**Mus musculus Deoxyribonuclease-1-like 2 (Dnase1l2) [Q9D1G0]**

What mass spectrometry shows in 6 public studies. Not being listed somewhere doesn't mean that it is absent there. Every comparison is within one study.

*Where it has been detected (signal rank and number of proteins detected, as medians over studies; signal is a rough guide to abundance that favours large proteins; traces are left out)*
- saliva; rank 920 of 2700 (1 study)
- paw skin; rank 2700 of 6900 (2 studies, 2400 to 3100)
- sperm; rank 2700 of 4600 (2 studies, 2500 to 2900)

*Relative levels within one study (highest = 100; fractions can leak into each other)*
- paw skin 100

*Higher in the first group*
- imiquimod with vehicle gel vs vehicle gel only, in back skin of adult mice: 1.6× (n=6)